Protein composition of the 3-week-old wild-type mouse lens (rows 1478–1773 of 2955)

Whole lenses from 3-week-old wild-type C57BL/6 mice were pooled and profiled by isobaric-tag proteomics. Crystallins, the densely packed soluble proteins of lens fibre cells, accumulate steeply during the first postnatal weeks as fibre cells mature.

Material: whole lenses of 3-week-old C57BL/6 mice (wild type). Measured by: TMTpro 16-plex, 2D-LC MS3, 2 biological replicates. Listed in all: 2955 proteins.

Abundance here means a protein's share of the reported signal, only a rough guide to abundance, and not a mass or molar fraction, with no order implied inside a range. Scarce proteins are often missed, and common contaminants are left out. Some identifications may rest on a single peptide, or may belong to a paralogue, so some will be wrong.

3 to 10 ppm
  Aacs
  Aagab
  Acadl
  Acadsb
  Actl6a
  Acy1
  Adpgk
  Agpat3
  Ahcyl2
  Ahsa2
  Aip
  Akt1s1
  Aldh16a1
  Aldh1b1
  Alyref
  Anp32b
  Antkmt
  Aqp5
  Arhgap12
  Arl2bp
  Arpin
  Asap1
  Asph
  Atg4b
  Atp5if1
  Atp6v0a1
  Atp6v1g1
  Babam1
  Bag1
  Bclaf1
  Birc6
  Bphl
  Bsg
  C1qbp
  Capn1
  Cbx5
  Ccar1
  Ccdc47
  Ccs
  Cd2ap
  Cdc34
  Chchd2
  Chchd3
  Chmp2b
  Chmp5
  Ckm
  Clint1
  Cmas
  Cnot1
  Cops7a
  Ctnnd2
  Dcps
  Dctn6
  Ddx23
  Dek
  Denr
  Dera
  Dipk2a
  Dkc1
  Dlst
  Dmtn
  Dnmbp
  Dtd1
  Eaf1
  Echs1
  Edc4
  Eea1
  Eef1e1
  Eif2b3
  Elp2
  Emc7
  Eml4
  Ephx1
  Eps15
  Eps15l1
  Ero1a
  Ewsr1
  Exoc8
  Fam107b
  Fat4
  Fggy
  Flad1
  Fmnl2
  Folr1
  Fsd1
  Fstl1
  Fyco1
  Gbe1
  Gga1
  Glmn
  Gmps
  Gorasp2
  Gpaa1
  Gphn
  Gstm4
  Gstz1
  H2ax
  Hdac2
  Hexb
  Hgs
  Hk1
  Hmbs
  Hmgn1
  Hmgn3
  Hnrnpdl
  Hnrnpf
  Hnrnph2
  Hsd17b12
  Idh3b
  Idh3g
  Inf2
  Itgav
  Itpk1
  Itsn1
  Jup
  Khdrbs1
  Kif1c
  Kif21a
  Kif2a
  Kif3a
  Kifbp
  Kpna2
  Lamp2
  Lcmt1
  Lemd2
  Lman1
  Lman2
  Lmnb2
  Lnpk
  Lrp1
  Lrrc20
  Lrrc40
  Lsm8
  Ltn1
  Luc7l2
  Macroh2a2
  Mat2a
  Mcts2
  Me2
  Mecp2
  Mettl23
  Mia3
  Mlf2
  Mocs3
  Mpdu1
  Mrpl37
  Msra
  Mtch1
  Mtch2
  Mvk
  Myo18a
  Naa10
  Naa12
  Naa25
  Naa40
  Nanp
  Napepld
  Nbea
  Ndufa5
  Ndufb11
  Ndufb6
  Ndufb9
  Ndufv2
  Nf1
  Ngef
  Nhs
  Npepl1
  Nt5c3b
  Nucks1
  Ociad1
  Ogfr
  Oplah
  Osbp2
  Oxct1
  Pacs2
  Paip1
  Palld
  Pcnp
  Pdcd10
  Pdcd4
  Pdha1
  Pdxk
  Pef1
  Phkb
  Picalm
  Pip4k2c
  Pkn1
  Pkp2
  Plpbp
  Plxnb2
  Pmm2
  Pnpla6
  Pofut1
  Polr2g
  Ppig
  Ppp3r1
  Ppp6r3
  Prickle1
  Prpsap2
  Prxl2b
  Ptpn23
  Pts
  Pxn
  Rab3a
  Rab3gap1
  Rab5b
  Rabggtb
  Rad23a
  Ranbp3
  Rbbp7
  Rbbp9
  Rbm25
  Rbm3
  Rbm39
  Rbm8a
  Rcc2
  Rcn2
  Rcn3
  Rdh11
  Rdh14
  Rer1
  Riok3
  Rnpep
  RO60
  Rock2
  Rpa1
  Rras
  RtcA
  Saal1
  Sae1
  Sar1a
  Sarnp
  Sdhb
  Sdhd
  Sec11a
  Sec16a
  Selenow
  Sephs1
  Sf3a1
  Sh3bgrl3
  Sh3gl1
  Shmt1
  Skt
  Slc7a1
  Smap1
  Smarca4
  Smc3
  Snap47
  Snap91
  Snrpd3
  Snx12
  Spcs2
  Spg21
  Sqor
  Sra1
  Srp68
  Srp9
  Srrm2
  Srsf3
  Ssr4
  Stam2
  Stat3
  Stt3a
  Stxbp1
  Stxbp3
  Susd2
  Tcea1
  Tefm
  Tfrc
  Thoc3
  Thumpd1
  Tial1
  Tollip
  Tomm70
  Tpd52l2
  Tra2b
  Trap1
  Trappc11
  Trim26
  Triobp
  Ttc27
  Tubb3
  Ubap2l
  Ube2h
  Ube2i
  Ube2v2
  Upp1
  Usp24
  Usp7
  Vps33b
  Vps45
  Vta1
  Washc2
  Washc3
  Zmpste24
  Znf207